## Rattus norvegicus Def8 (Differentially expressed in FDCP 8 homolog) [Q4V8I4]

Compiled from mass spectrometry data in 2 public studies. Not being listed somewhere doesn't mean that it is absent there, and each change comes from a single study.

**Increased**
  membrane-enriched fraction of rat L6 myoblast cell line differentiated into myotubes | 3 days of differentiation vs undifferentiated myoblasts | 2.2x (n=3)
  membrane-enriched fraction of rat L6 myoblast cell line differentiated into myotubes | 7-day myotubes vs undifferentiated myoblasts | 3x (n=3)

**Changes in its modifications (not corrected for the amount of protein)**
  S440 phosphorylation (Q4V8I4): differentiated rat L6 myotubes | hyperosmotic stress vs untreated | 4.3x higher (n=3)